# Sus scrofa SERPINI1, Serpin family I member 1

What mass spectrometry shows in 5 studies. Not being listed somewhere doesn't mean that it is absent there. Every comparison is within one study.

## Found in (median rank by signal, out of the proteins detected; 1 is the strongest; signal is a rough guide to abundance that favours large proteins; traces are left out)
  pituitary gland  rank 120 of 6400 (1 study)
  cerebrospinal fluid  rank 330 of 740 (1 study)
  blood plasma  rank 480 of 1000 (1 study)
  anterior pituitary cells  rank 1400 of 6400 (1 study)
  pancreas  rank 2800 of 6000 (1 study)